PA4188 Dihydrodipicolinate synthase family protein in Pseudomonas aeruginosa

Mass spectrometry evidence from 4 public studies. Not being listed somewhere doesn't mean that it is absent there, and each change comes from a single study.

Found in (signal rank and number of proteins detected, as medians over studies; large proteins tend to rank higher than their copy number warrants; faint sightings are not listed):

- cultured cells (Pseudomonas aeruginosa with Pseudomonas phage WCHPA-P1) | rank 1900 of 3400 (1 study)
- cultured cells | rank 2200 of 3800 (2 studies, 2100 to 2300)

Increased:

- oxaborole-resistant mutant 11 vs wild type [Pseudomonas aeruginosa cultured in LB medium to early stationary phase]: 1.8× (n=4)